**Mitochondrial calcium uptake 2 (MICU2), Sus scrofa**

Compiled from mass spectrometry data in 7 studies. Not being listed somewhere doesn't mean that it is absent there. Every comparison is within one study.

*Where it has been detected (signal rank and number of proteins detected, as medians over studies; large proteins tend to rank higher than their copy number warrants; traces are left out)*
- distal colon  rank 720 of 3200 (1 study)
- stomach pylorus  rank 810 of 3000 (1 study)
- cecum  rank 1000 of 3500 (1 study)
- duodenum  rank 1100 of 3500 (1 study)
- anterior pituitary cells  rank 1500 of 6400 (1 study)
- pancreatic ductal organoids  rank 2000 of 8300 (1 study)
- jejunum  rank 1300 of 3500 (1 study)
- longissimus dorsi muscle  rank 1700 of 5100 (1 study)
- skeletal muscle  rank 1700 of 3000 (1 study)
- proximal colon  rank 1900 of 3500 (1 study)
- ileum  rank 2200 of 3300 (1 study)
- left ventricle  rank 3300 of 5000 (1 study)
- lung  rank 3700 of 6100 (1 study)
- right atrium  rank 3500 of 5200 (1 study)

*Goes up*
- Duchenne muscular dystrophy model (DMD exon 52 deletion) vs wild type, in skeletal muscle (tibialis cranialis) of 3.5-month-old pigs: 1.8x (n=3)

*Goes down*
- 6 months vs 0 months old, large-body Lijiang pigs, in longissimus dorsi muscle of large-body Lijiang pigs: 1.6x (n=3)
- 6 months vs 0 months old, small-body Lijiang pigs, in longissimus dorsi muscle of small-body Lijiang pigs: 2.1x (n=3)